dld2 (D-lactate dehydrogenase (cytochrome)), Pseudomonas putida

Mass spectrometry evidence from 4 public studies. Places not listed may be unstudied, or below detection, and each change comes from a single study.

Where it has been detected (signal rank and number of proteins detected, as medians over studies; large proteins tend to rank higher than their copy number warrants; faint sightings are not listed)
- cultured cells  no. 1200 of 2300 (4 studies, 540 to 1300)

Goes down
- Pseudomonas putida KT2440 strain HGL0496 cultured in M9 glucose medium; isoprenol vs no isoprenol: 3.4x (n=3)
- Pseudomonas putida KT2440 strain HGL0500 cultured in M9 glucose medium; isoprenol vs no isoprenol: 3x (n=3)
- Pseudomonas putida KT2440 strain HGL0638 cultured in M9 glucose medium; isoprenol vs no isoprenol: 4.7x (n=3)
- Pseudomonas putida KT2440 strain HGL0640 cultured in M9 glucose medium; isoprenol vs no isoprenol: 3.7x (n=3)